== Eukaryotic translation initiation factor 4H (H671_4g13040) in Cricetulus griseus [G3HLP4] ==

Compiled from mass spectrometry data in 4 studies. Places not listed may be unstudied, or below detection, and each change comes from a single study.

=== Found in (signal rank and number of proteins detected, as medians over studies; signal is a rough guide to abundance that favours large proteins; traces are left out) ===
CHO-K1GS cells  rank 1300 of 4700 (1 study)
CHO-K1 cells  rank 1400 of 4400 (3 studies, 640 to 1400)

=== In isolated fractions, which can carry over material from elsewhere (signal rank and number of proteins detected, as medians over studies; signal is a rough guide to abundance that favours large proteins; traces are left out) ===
CHO cells, subcellular fractions pooled  rank 1300 of 4600 (1 study)